# Protein abundance in gemcitabine-treated human PANC-1 pancreatic cancer cells (1 to 405 of 2025)

PANC-1 human pancreatic ductal adenocarcinoma cells were grown alone and treated with gemcitabine, a nucleoside analogue that blocks DNA synthesis and ribonucleotide reductase and is a standard pancreatic cancer drug. Whole-cell protein was digested with trypsin only.

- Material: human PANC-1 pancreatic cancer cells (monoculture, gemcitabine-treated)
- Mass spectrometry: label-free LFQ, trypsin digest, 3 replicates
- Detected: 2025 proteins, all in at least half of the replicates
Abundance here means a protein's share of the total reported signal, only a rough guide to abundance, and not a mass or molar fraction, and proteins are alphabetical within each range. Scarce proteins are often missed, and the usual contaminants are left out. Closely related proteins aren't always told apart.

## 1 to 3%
- ACTG1/ACTB – Actin, cytoplasmic 2 [P63261]
- EEF1A1/EEF1A1P5 – Elongation factor 1-alpha 1 [P68104]
- ENO1 – Alpha-enolase [P06733]

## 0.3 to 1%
- ACTA2/ACTG2 – Actin, aortic smooth muscle [P62736]
- ACTN4 – Alpha-actinin-4 [O43707]
- AHNAK – Neuroblast differentiation-associated protein AHNAK [Q09666]
- ALDOA – Fructose-bisphosphate aldolase A [P04075]
- ALDOC – Fructose-bisphosphate aldolase C [P09972]
- ANXA2/ANXA2P2 – Annexin A2 [P07355]
- CALR – Calreticulin [P27797]
- CFL1 – Cofilin-1 [P23528]
- CRABP2 – Cellular retinoic acid-binding protein 2 [P29373]
- DSTN – Destrin [P60981]
- EEF1D – Elongation factor 1-delta [P29692]
- EEF2 – Elongation factor 2 [P13639]
- GAPDH – Glyceraldehyde-3-phosphate dehydrogenase [P04406]
- GSTP1 – Glutathione S-transferase P [P09211]
- HMGB1/HMGB1P1 – High mobility group protein B1 [P09429]
- HMGN2 – Non-histone chromosomal protein HMG-17 [P05204]
- HSP90AB1 – Heat shock protein HSP 90-beta [P08238]
- HSPA6/HSPA7 – Heat shock 70 kDa protein 6 [P17066]
- HSPA8 – Heat shock cognate 71 kDa protein [P11142]
- HSPB1 – Heat shock protein beta-1 [P04792]
- HSPD1 – 60 kDa heat shock protein, mitochondrial [P10809]
- HSPE1 – 10 kDa heat shock protein, mitochondrial [P61604]
- KRT18 – Keratin, type I cytoskeletal 18 [P05783]
- KRT19 – Keratin, type I cytoskeletal 19 [P08727]
- KRT8 – Keratin, type II cytoskeletal 8 [P05787]
- LDHA – L-lactate dehydrogenase A chain [P00338]
- LDHB – L-lactate dehydrogenase B chain [P07195]
- MT2A/MT1G – Metallothionein-2 [P02795]
- MYL6 – Myosin light polypeptide 6 [P60660]
- NAP1L4 – Nucleosome assembly protein 1-like 4 [Q99733]
- NME2 – Nucleoside diphosphate kinase B [P22392]
- NPM1 – Nucleophosmin [P06748]
- PFN1 – Profilin-1 [P07737]
- PGAM1 – Phosphoglycerate mutase 1 [P18669]
- PGK1 – Phosphoglycerate kinase 1 [P00558]
- PKM – Pyruvate kinase PKM [P14618]
- PPIA – Peptidyl-prolyl cis-trans isomerase A [P62937]
- PRDX1 – Peroxiredoxin-1 [Q06830]
- PREP – Prolyl endopeptidase [P48147]
- PTMA – Prothymosin alpha [P06454]
- RAN – GTP-binding nuclear protein Ran [P62826]
- S100A11 – Protein S100-A11 [P31949]
- S100A6 – Protein S100-A6 [P06703]
- SFN – 14-3-3 protein sigma [P31947]
- TMSB10 – Thymosin beta-10 [P63313]
- TMSB4X – Thymosin beta-4 [P62328]
- TPI1 – Triosephosphate isomerase [P60174]
- TUBA1B – Tubulin alpha-1B chain [P68363]
- TUBB – Tubulin beta chain [P07437]
- TUBB4B – Tubulin beta-4B chain [P68371]
- TXN – Thioredoxin [P10599]
- VIM – Vimentin [P08670]
- YWHAE – 14-3-3 protein epsilon [P62258]
- YWHAQ – 14-3-3 protein theta [P27348]
- YWHAZ – 14-3-3 protein zeta/delta [P63104]

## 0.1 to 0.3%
- ACTN1 – Alpha-actinin-1 [P12814]
- ANP32A – Acidic leucine-rich nuclear phosphoprotein 32 family member A [P39687]
- ANXA1 – Annexin A1 [P04083]
- ANXA5 – Annexin A5 [P08758]
- ARHGDIA – Rho GDP-dissociation inhibitor 1 [P52565]
- CALM3/CALM2/CALM1 – Calmodulin-3 [P0DP25]
- CALU – Calumenin [O43852]
- CAP1 – Adenylyl cyclase-associated protein 1 [Q01518]
- CAPZB – F-actin-capping protein subunit beta [P47756]
- CCT2 – T-complex protein 1 subunit beta [P78371]
- CCT3 – T-complex protein 1 subunit gamma [P49368]
- CCT4 – T-complex protein 1 subunit delta [P50991]
- CCT5 – T-complex protein 1 subunit epsilon [P48643]
- CCT6A – T-complex protein 1 subunit zeta [P40227]
- CCT7 – T-complex protein 1 subunit eta [Q99832]
- CCT8 – T-complex protein 1 subunit theta [P50990]
- CD44 – CD44 antigen [P16070]
- CD59 – CD59 glycoprotein [P13987]
- CKB – Creatine kinase B-type [P12277]
- CLIC1 – Chloride intracellular channel protein 1 [O00299]
- CNBP – CCHC-type zinc finger nucleic acid binding protein [P62633]
- COTL1 – Coactosin-like protein [Q14019]
- CRIP1 – Cysteine-rich protein 1 [P50238]
- CTSD – Cathepsin D [P07339]
- CTTN – Src substrate cortactin [Q14247]
- DDT/DDTL – D-dopachrome decarboxylase [P30046]
- EEF1A2 – Elongation factor 1-alpha 2 [Q05639]
- EEF1B2 – Elongation factor 1-beta [P24534]
- EEF1G – Elongation factor 1-gamma [P26641]
- EIF3A – Eukaryotic translation initiation factor 3 subunit A [Q14152]
- EIF4A1 – Eukaryotic initiation factor 4A-I [P60842]
- EIF4H – Eukaryotic translation initiation factor 4H [Q15056]
- EIF5A/EIF5A2/EIF5AL1 – Eukaryotic translation initiation factor 5A-1 [P63241]
- ELOC – Elongin-C [Q15369]
- EZR – Ezrin [P15311]
- FABP5 – Fatty acid-binding protein 5 [Q01469]
- FAM114A2 – Protein FAM114A2 [Q9NRY5]
- FKBP1A – Peptidyl-prolyl cis-trans isomerase FKBP1A [P62942]
- FLNA – Filamin-A [P21333]
- FLNB – Filamin-B [O75369]
- FSCN1 – Fascin [Q16658]
- G6PD – Glucose-6-phosphate 1-dehydrogenase [P11413]
- GANAB – Neutral alpha-glucosidase AB [Q14697]
- GART – Trifunctional purine biosynthetic protein adenosine-3 [P22102]
- GDI2 – Rab GDP dissociation inhibitor beta [P50395]
- GLO1 – Lactoylglutathione lyase [Q04760]
- GPI – Glucose-6-phosphate isomerase [P06744]
- H2AC14/H2AC12/H2AJ/… – Histone H2A type 1-J [Q99878]
- H2BC9/H2BC11/H2BC17/… – Histone H2B type 1-H [Q93079]
- HINT1 – Adenosine 5'-monophosphoramidase HINT1 [P49773]
- HMGB2 – High mobility group protein B2 [P26583]
- HNRNPA1/HNRNPA1L2/HNRNPA1L3 – Heterogeneous nuclear ribonucleoprotein A1 [P09651]
- HNRNPA2B1 – Heterogeneous nuclear ribonucleoproteins A2/B1 [P22626]
- HNRNPD – Heterogeneous nuclear ribonucleoprotein D0 [Q14103]
- HNRNPF – Heterogeneous nuclear ribonucleoprotein F [P52597]
- HNRNPH1 – Heterogeneous nuclear ribonucleoprotein H [P31943]
- HNRNPK – Heterogeneous nuclear ribonucleoprotein K [P61978]
- HSP90AA1 – Heat shock protein HSP 90-alpha [P07900]
- HSP90AB2P – Putative heat shock protein HSP 90-beta 2 [Q58FF8]
- HSP90B1 – Endoplasmin [P14625]
- HSPA1B/HSPA1A – Heat shock 70 kDa protein 1B [P0DMV9]
- HSPA4 – Heat shock 70 kDa protein 4 [P34932]
- HSPA5 – Endoplasmic reticulum chaperone BiP [P11021]
- HSPA9 – Stress-70 protein, mitochondrial [P38646]
- IQGAP1 – Ras GTPase-activating-like protein IQGAP1 [P46940]
- JPT1 – Jupiter microtubule associated homolog 1 [Q9UK76]
- LGALS1 – Galectin-1 [P09382]
- LGALS3 – Galectin-3 [P17931]
- LMNA – Prelamin-A/C [P02545]
- MAP4 – Microtubule-associated protein 4 [P27816]
- MDH1 – Malate dehydrogenase, cytoplasmic [P40925]
- MDH2 – Malate dehydrogenase, mitochondrial [P40926]
- MIF – Macrophage migration inhibitory factor [P14174]
- MSN – Moesin [P26038]
- MTHFD1 – C-1-tetrahydrofolate synthase, cytoplasmic [P11586]
- MYH9 – Myosin-9 [P35579]
- MYL12A/MYL12B – Myosin regulatory light chain 12A [P19105]
- NAP1L1 – Nucleosome assembly protein 1-like 1 [P55209]
- NCL – Nucleolin [P19338]
- NME1 – Nucleoside diphosphate kinase A [P15531]
- NONO – Non-POU domain-containing octamer-binding protein [Q15233]
- NUDC – Nuclear migration protein nudC [Q9Y266]
- P4HB – Protein disulfide-isomerase [P07237]
- PARK7 – Parkinson disease protein 7 [Q99497]
- PCBP1 – Poly(rC)-binding protein 1 [Q15365]
- PCBP2/PCBP3 – Poly(rC)-binding protein 2 [Q15366]
- PDIA3 – Protein disulfide-isomerase A3 [P30101]
- PDIA4 – Protein disulfide-isomerase A4 [P13667]
- PEBP1 – Phosphatidylethanolamine-binding protein 1 [P30086]
- PFKP – ATP-dependent 6-phosphofructokinase, platelet type [Q01813]
- PLS3 – Plastin-3 [P13797]
- PPA1 – Inorganic pyrophosphatase [Q15181]
- PPIB – Peptidyl-prolyl cis-trans isomerase B [P23284]
- PRDX3 – Thioredoxin-dependent peroxide reductase, mitochondrial [P30048]
- PRDX5 – Peroxiredoxin-5, mitochondrial [P30044]
- PRPS1 – Ribose-phosphate pyrophosphokinase 1 [P60891]
- PSAP – Prosaposin [P07602]
- PSMA1 – Proteasome subunit alpha type-1 [P25786]
- PSMA5 – Proteasome subunit alpha type-5 [P28066]
- PSMA7 – Proteasome subunit alpha type-7 [O14818]
- PSMB7 – Proteasome subunit beta type-7 [Q99436]
- PTGES3 – Prostaglandin E synthase 3 [Q15185]
- RANBP1 – Ran-specific GTPase-activating protein [P43487]
- RNH1 – Ribonuclease inhibitor [P13489]
- RPLP2 – Large ribosomal subunit protein P2 [P05387]
- S100A10 – Protein S100-A10 [P60903]
- S100A4 – Protein S100-A4 [P26447]
- SEPTIN7 – Septin-7 [Q16181]
- SEPTIN9 – Septin-9 [Q9UHD8]
- SET/SETSIP – Protein SET [Q01105]
- SFPQ – Splicing factor, proline- and glutamine-rich [P23246]
- SH3BGRL3 – SH3 domain-binding glutamic acid-rich-like protein 3 [Q9H299]
- SOD1 – Superoxide dismutase [Cu-Zn] [P00441]
- SOD2 – Superoxide dismutase [Mn], mitochondrial [P04179]
- STIP1 – Stress-induced-phosphoprotein 1 [P31948]
- STMN1 – Stathmin [P16949]
- SUMO2 – Small ubiquitin-related modifier 2 [P61956]
- TAGLN2 – Transgelin-2 [P37802]
- TALDO1 – Transaldolase [P37837]
- TBCA – Tubulin-specific chaperone A [O75347]
- TCP1 – T-complex protein 1 subunit alpha [P17987]
- TKT – Transketolase [P29401]
- TPM2 – Tropomyosin beta chain [P07951]
- TPM3 – Tropomyosin alpha-3 chain [P06753]
- TPM4 – Tropomyosin alpha-4 chain [P67936]
- TPT1 – Translationally-controlled tumor protein [P13693]
- TRIM28 – Transcription intermediary factor 1-beta [Q13263]
- TTN – Titin [Q8WZ42]
- TUBA1C – Tubulin alpha-1C chain [Q9BQE3]
- TUBB8 – Tubulin beta-8 chain [Q3ZCM7]
- TUFM – Elongation factor Tu, mitochondrial [P49411]
- TXNRD1 – Thioredoxin reductase 1, cytoplasmic [Q16881]
- UBA1 – Ubiquitin-like modifier-activating enzyme 1 [P22314]
- VCL – Vinculin [P18206]
- VCP – Transitional endoplasmic reticulum ATPase [P55072]
- WDR1 – WD repeat-containing protein 1 [O75083]
- XRCC6 – X-ray repair cross-complementing protein 6 [P12956]
- YWHAB – 14-3-3 protein beta/alpha [P31946]
- YWHAG – 14-3-3 protein gamma [P61981]

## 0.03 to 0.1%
- ACAT1 – Acetyl-CoA acetyltransferase, mitochondrial [P24752]
- ACAT2 – Acetyl-CoA acetyltransferase, cytosolic [Q9BWD1]
- ACLY – ATP-citrate synthase [P53396]
- ACTR2 – Actin-related protein 2 [P61160]
- ACTR3 – Actin-related protein 3 [P61158]
- AHCY – Adenosylhomocysteinase [P23526]
- AHNAK2 – Protein AHNAK2 [Q8IVF2]
- AKAP12 – A-kinase anchor protein 12 [Q02952]
- ANLN – Anillin [Q9NQW6]
- ANP32B – Acidic leucine-rich nuclear phosphoprotein 32 family member B [Q92688]
- APEX1 – DNA repair nuclease/redox regulator APEX1 [P27695]
- ARPC1B – Actin-related protein 2/3 complex subunit 1B [O15143]
- ARPC3 – Actin-related protein 2/3 complex subunit 3 [O15145]
- ARPC5 – Actin-related protein 2/3 complex subunit 5 [O15511]
- ATIC – Bifunctional purine biosynthesis protein ATIC [P31939]
- ATP5F1A – ATP synthase F(1) complex subunit alpha, mitochondrial [P25705]
- ATP5F1B – ATP synthase F(1) complex subunit beta, mitochondrial [P06576]
- ATP5IF1 – ATPase inhibitor, mitochondrial [Q9UII2]
- BANF1 – Barrier-to-autointegration factor [O75531]
- BLVRA – Biliverdin reductase A [P53004]
- BTF3 – Transcription factor BTF3 [P20290]
- C1QBP – Complement component 1 Q subcomponent-binding protein, mitochondrial [Q07021]
- CACYBP – Calcyclin-binding protein [Q9HB71]
- CAPNS1 – Calpain small subunit 1 [P04632]
- CAPZA1 – F-actin-capping protein subunit alpha-1 [P52907]
- CARHSP1 – Calcium-regulated heat-stable protein 1 [Q9Y2V2]
- CARS1 – Cysteine--tRNA ligase, cytoplasmic [P49589]
- CDC42 – Cell division control protein 42 homolog [P60953]
- CDV3 – Protein CDV3 homolog [Q9UKY7]
- CES1 – Liver carboxylesterase 1 [P23141]
- CHORDC1 – Cysteine and histidine-rich domain-containing protein 1 [Q9UHD1]
- CLIC4 – Chloride intracellular channel protein 4 [Q9Y696]
- CLTA – Clathrin light chain A [P09496]
- CLTC – Clathrin heavy chain 1 [Q00610]
- CNDP2 – Cytosolic non-specific dipeptidase [Q96KP4]
- COPB1 – Coatomer subunit beta [P53618]
- CORO1B – Coronin-1B [Q9BR76]
- CORO1C – Coronin-1C [Q9ULV4]
- COX17 – Cytochrome c oxidase copper chaperone [Q14061]
- COX6B1 – Cytochrome c oxidase subunit 6B1 [P14854]
- CRIP2 – Cysteine-rich protein 2 [P52943]
- CS – Citrate synthase, mitochondrial [O75390]
- CSE1L – Exportin-2 [P55060]
- CSRP1 – Cysteine and glycine-rich protein 1 [P21291]
- CSTB – Cystatin-B [P04080]
- CTPS1 – CTP synthase 1 [P17812]
- CTSB – Cathepsin B [P07858]
- DBI – Acyl-CoA-binding protein [P07108]
- DBN1 – Drebrin [Q16643]
- DDX39B – Spliceosome RNA helicase DDX39B [Q13838]
- DLD – Dihydrolipoyl dehydrogenase, mitochondrial [P09622]
- DTYMK – Thymidylate kinase [P23919]
- DYNC1H1 – Cytoplasmic dynein 1 heavy chain 1 [Q14204]
- DYNLL1 – Dynein light chain 1, cytoplasmic [P63167]
- ECH1 – Delta(3,5)-Delta(2,4)-dienoyl-CoA isomerase, mitochondrial [Q13011]
- ECHS1 – Enoyl-CoA hydratase, mitochondrial [P30084]
- EIF2S3/EIF2S3B – Eukaryotic translation initiation factor 2 subunit 3 [P41091]
- EIF3B – Eukaryotic translation initiation factor 3 subunit B [P55884]
- EIF3C/EIF3CL – Eukaryotic translation initiation factor 3 subunit C [Q99613]
- EIF3D – Eukaryotic translation initiation factor 3 subunit D [O15371]
- EIF3I – Eukaryotic translation initiation factor 3 subunit I [Q13347]
- EIF3J – Eukaryotic translation initiation factor 3 subunit J [O75822]
- EIF4B – Eukaryotic translation initiation factor 4B [P23588]
- EIF4G1 – Eukaryotic translation initiation factor 4 gamma 1 [Q04637]
- EIF4G2 – Eukaryotic translation initiation factor 4 gamma 2 [P78344]
- ELOB – Elongin-B [Q15370]
- EPRS1 – Bifunctional glutamate/proline--tRNA ligase [P07814]
- ETFA – Electron transfer flavoprotein subunit alpha, mitochondrial [P13804]
- EWSR1 – RNA-binding protein EWS [Q01844]
- FARSB – Phenylalanine--tRNA ligase beta subunit [Q9NSD9]
- FASN – Fatty acid synthase [P49327]
- FH – Fumarate hydratase, mitochondrial [P07954]
- FKBP10 – Peptidyl-prolyl cis-trans isomerase FKBP10 [Q96AY3]
- FKBP2 – Peptidyl-prolyl cis-trans isomerase FKBP2 [P26885]
- FKBP4 – Peptidyl-prolyl cis-trans isomerase FKBP4 [Q02790]
- FUBP1 – Far upstream element-binding protein 1 [Q96AE4]
- G3BP1 – Ras GTPase-activating protein-binding protein 1 [Q13283]
- GARS1 – Glycine--tRNA ligase [P41250]
- GDI1 – Rab GDP dissociation inhibitor alpha [P31150]
- GLRX3 – Glutaredoxin-3 [O76003]
- GLUD1/GLUD2 – Glutamate dehydrogenase 1, mitochondrial [P00367]
- GMPS – GMP synthase [glutamine-hydrolyzing] [P49915]
- GRHPR – Glyoxylate reductase/hydroxypyruvate reductase [Q9UBQ7]
- GRPEL1 – GrpE protein homolog 1, mitochondrial [Q9HAV7]
- GSN – Gelsolin [P06396]
- GSPT1/GSPT2 – Eukaryotic peptide chain release factor GTP-binding subunit ERF3A [P15170]
- GSTO1 – Glutathione S-transferase omega-1 [P78417]
- H3-3A – Histone H3.3 [P84243]
- H4C1 – Histone H4 [P62805]
- HADHA – Trifunctional enzyme subunit alpha, mitochondrial [P40939]
- HARS1 – Histidine--tRNA ligase, cytoplasmic [P12081]
- HDGF – Hepatoma-derived growth factor [P51858]
- HMGA1 – High mobility group protein HMG-I/HMG-Y [P17096]
- HMGB3 – High mobility group protein B3 [O15347]
- HNRNPL – Heterogeneous nuclear ribonucleoprotein L [P14866]
- HNRNPM – Heterogeneous nuclear ribonucleoprotein M [P52272]
- HNRNPU – Heterogeneous nuclear ribonucleoprotein U [Q00839]
- HPRT1 – Hypoxanthine-guanine phosphoribosyltransferase [P00492]
- HSPH1 – Heat shock protein 105 kDa [Q92598]
- IDH2 – Isocitrate dehydrogenase [NADP], mitochondrial [P48735]
- IPO7 – Importin-7 [O95373]
- JPT2 – Jupiter microtubule associated homolog 2 [Q9H910]
- KHDRBS1 – KH domain-containing, RNA-binding, signal transduction-associated protein 1 [Q07666]
- KHSRP – Far upstream element-binding protein 2 [Q92945]
- KPNB1 – Importin subunit beta-1 [Q14974]
- LASP1 – LIM and SH3 domain protein 1 [Q14847]
- LRPPRC – Leucine-rich PPR motif-containing protein, mitochondrial [P42704]
- LXN – Latexin [Q9BS40]
- MACF1 – Microtubule-actin cross-linking factor 1, isoforms 1/2/3/4/5 [Q9UPN3]
- MAPRE1 – Microtubule-associated protein RP/EB family member 1 [Q15691]
- MAT2A – S-adenosylmethionine synthase isoform type-2 [P31153]
- MVP – Major vault protein [Q14764]
- NACA – Nascent polypeptide-associated complex subunit alpha, muscle-specific form [E9PAV3]
- NARS1 – Asparagine--tRNA ligase, cytoplasmic [O43776]
- NASP – Nuclear autoantigenic sperm protein [P49321]
- NPEPPS – Puromycin-sensitive aminopeptidase [P55786]
- NSFL1C – NSFL1 cofactor p47 [Q9UNZ2]
- NUMA1 – Nuclear mitotic apparatus protein 1 [Q14980]
- NUTF2 – Nuclear transport factor 2 [P61970]
- OAT – Ornithine aminotransferase, mitochondrial [P04181]
- OLA1 – Obg-like ATPase 1 [Q9NTK5]
- PA2G4 – Proliferation-associated protein 2G4 [Q9UQ80]
- PAICS – Bifunctional phosphoribosylaminoimidazole carboxylase/phosphoribosylaminoimidazole succinocarboxamide synthetase [P22234]
- PAK2 – Serine/threonine-protein kinase PAK 2 [Q13177]
- PCMT1 – Protein-L-isoaspartate(D-aspartate) O-methyltransferase [P22061]
- PCNA – Proliferating cell nuclear antigen [P12004]
- PCNP – PEST proteolytic signal-containing nuclear protein [Q8WW12]
- PDCD5 – Programmed cell death protein 5 [O14737]
- PDIA6 – Protein disulfide-isomerase A6 [Q15084]
- PDLIM1 – PDZ and LIM domain protein 1 [O00151]
- PFDN2 – Prefoldin subunit 2 [Q9UHV9]
- PFDN6 – Prefoldin subunit 6 [O15212]
- PGD – 6-phosphogluconate dehydrogenase, decarboxylating [P52209]
- PLIN3 – Perilipin-3 [O60664]
- PPP2R1A – Serine/threonine-protein phosphatase 2A 65 kDa regulatory subunit A alpha isoform [P30153]
- PRDX6 – Peroxiredoxin-6 [P30041]
- PRKCSH – Glucosidase 2 subunit beta [P14314]
- PRKDC – DNA-dependent protein kinase catalytic subunit [P78527]
- PSMA2 – Proteasome subunit alpha type-2 [P25787]
- PSMA3 – Proteasome subunit alpha type-3 [P25788]
- PSMA4 – Proteasome subunit alpha type-4 [P25789]
- PSMA6 – Proteasome subunit alpha type-6 [P60900]
- PSMB1 – Proteasome subunit beta type-1 [P20618]
- PSMC3 – 26S proteasome regulatory subunit 6A [P17980]
- PSMC4 – 26S proteasome regulatory subunit 6B [P43686]
- PSMD2 – 26S proteasome non-ATPase regulatory subunit 2 [Q13200]
- PSME2 – Proteasome activator complex subunit 2 [Q9UL46]
- PTBP1 – Polypyrimidine tract-binding protein 1 [P26599]
- PYGB – Glycogen phosphorylase, brain form [P11216]
- RAC1/RAC2 – Ras-related C3 botulinum toxin substrate 1 [P63000]
- RARS1 – Arginine--tRNA ligase, cytoplasmic [P54136]
- RBBP4 – Histone-binding protein RBBP4 [Q09028]
- RBM3 – RNA-binding protein 3 [P98179]
- RCN1 – Reticulocalbin-1 [Q15293]
- RDX – Radixin [P35241]
- RHOA – Transforming protein RhoA [P61586]
- RPL22/RPL22L1 – Large ribosomal subunit protein eL22 [P35268]
- RPL4 – Large ribosomal subunit protein uL4 [P36578]
- RPS10 – Small ribosomal subunit protein eS10 [P46783]
- RPS12 – Small ribosomal subunit protein eS12 [P25398]
- RPS15 – Small ribosomal subunit protein uS19 [P62841]
- RPS18 – Small ribosomal subunit protein uS13 [P62269]
- RPS2 – Small ribosomal subunit protein uS5 [P15880]
- RPS3 – Small ribosomal subunit protein uS3 [P23396]
- RPS3A – Small ribosomal subunit protein eS1 [P61247]
- RPS7 – Small ribosomal subunit protein eS7 [P62081]
- RUVBL1 – RuvB-like 1 [Q9Y265]
- RUVBL2 – RuvB-like 2 [Q9Y230]
- SEPTIN2 – Septin-2 [Q15019]
- SERPINH1 – Serpin H1 [P50454]
- SKP1 – S-phase kinase-associated protein 1 [P63208]
- SLIRP – SRA stem-loop-interacting RNA-binding protein, mitochondrial [Q9GZT3]
- SMS – Spermine synthase [P52788]
- SNRPD2 – Small nuclear ribonucleoprotein Sm D2 [P62316]
- SNRPD3 – Small nuclear ribonucleoprotein Sm D3 [P62318]
- SNRPG/SNRPGP15 – Small nuclear ribonucleoprotein G [P62308]
- SNRPN/SNRPB – Small nuclear ribonucleoprotein-associated protein N [P63162]
- SQSTM1 – Sequestosome-1 [Q13501]
- SSB – Lupus La protein [P05455]
- SSBP1 – Single-stranded DNA-binding protein, mitochondrial [Q04837]
- ST13/ST13P4/ST13P5 – Hsc70-interacting protein [P50502]
- SUB1 – Activated RNA polymerase II transcriptional coactivator p15 [P53999]
- SYNCRIP – Heterogeneous nuclear ribonucleoprotein Q [O60506]
- SYNE2 – Nesprin-2 [Q8WXH0]
- TARS1 – Threonine--tRNA ligase 1, cytoplasmic [P26639]
- TBCB – Tubulin-folding cofactor B [Q99426]
- TLN1 – Talin-1 [Q9Y490]
- TNFAIP2 – Tumor necrosis factor alpha-induced protein 2 [Q03169]
- TPD52L2 – Tumor protein D54 [O43399]
- TUBB3 – Tubulin beta-3 chain [Q13509]
- TXNDC12 – Thioredoxin domain-containing protein 12 [O95881]
- TXNDC17 – Thioredoxin domain-containing protein 17 [Q9BRA2]
- TXNDC5 – Thioredoxin domain-containing protein 5 [Q8NBS9]
- U2AF1 – Splicing factor U2AF 35 kDa subunit [Q01081]
- U2AF2 – Splicing factor U2AF 65 kDa subunit [P26368]
- UBA2 – SUMO-activating enzyme subunit 2 [Q9UBT2]
- UBA52/RPS27A/UBB/… – Ubiquitin-ribosomal protein eL40 fusion protein [P62987]
- UBE2M – NEDD8-conjugating enzyme Ubc12 [P61081]
- UBE2N – Ubiquitin-conjugating enzyme E2 N [P61088]
- UBE2V1 – Ubiquitin-conjugating enzyme E2 variant 1 [Q13404]
- UGDH – UDP-glucose 6-dehydrogenase [O60701]
- USP10 – Ubiquitin carboxyl-terminal hydrolase 10 [Q14694]
- VARS1 – Valine--tRNA ligase [P26640]
- VBP1 – Prefoldin subunit 3 [P61758]
- XRCC5 – X-ray repair cross-complementing protein 5 [P13010]
- YARS1 – Tyrosine--tRNA ligase, cytoplasmic [P54577]
- YBX1 – Y-box-binding protein 1 [P67809]
- YWHAH – 14-3-3 protein eta [Q04917]

Glycolytic enzymes, including both lactate dehydrogenase chains, sit near the top with actin, tubulins and chaperones. Epithelial keratins 8, 18 and 19 and 14-3-3 sigma mark the carcinoma origin, and metallothionein and CRABP2 are also prominent.